# Tb927.6.1190 (Plus-3 domain/Zinc finger, C3HC4 type (RING finger), putative), Trypanosoma brucei [Tb927.6.1190:mRNA-p1]

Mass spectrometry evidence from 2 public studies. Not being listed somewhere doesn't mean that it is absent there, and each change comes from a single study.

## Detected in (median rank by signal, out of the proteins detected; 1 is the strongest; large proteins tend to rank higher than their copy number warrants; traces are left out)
cultured cells	rank 1800 of 3700 (1 study)

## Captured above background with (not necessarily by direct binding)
anti-GFP pull-downs from procyclic-form Trypanosoma brucei brucei cells | eYFP-MVP1 pull-down vs untagged parental control, Triton X-100 high salt | 2.5-fold (n=3)
anti-GFP pull-downs from procyclic-form Trypanosoma brucei brucei cells | eYFP-MVP1 pull-down vs untagged parental control, Triton X-100 low salt | quantified only in eYFP-MVP1 (n=3)